Rhodotorula toruloides Elongation factor 1-gamma (RHTO_03922) [M7XIA4]

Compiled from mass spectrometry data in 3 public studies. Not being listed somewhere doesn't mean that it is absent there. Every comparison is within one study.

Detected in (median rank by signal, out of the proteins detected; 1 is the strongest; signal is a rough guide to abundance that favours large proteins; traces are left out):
- cultured cells	no. 260 of 2800 (3 studies, 120 to 390)

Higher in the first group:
- adapted strain with 20 mmol/L H2O2 (171 h) vs parental strain without H2O2 (168 h), both in late stationary phase — Rhodotorula toruloides cells grown on xylose in batch bioreactors — 1.7× (n=3)

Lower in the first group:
- xylose vs glucose as sole carbon source — Rhodotorula toruloides CBS 14 cells grown in batch bioreactor cultures under nitrogen limitation — 1.7× (n=3)
- 120 h stationary phase vs 48 h exponential phase — Rhodotorula toruloides cells grown on xylose in batch bioreactors — 3.5× (n=3)
- 168 h late stationary phase vs 48 h exponential phase — Rhodotorula toruloides cells grown on xylose in batch bioreactors — 5.1× (n=3)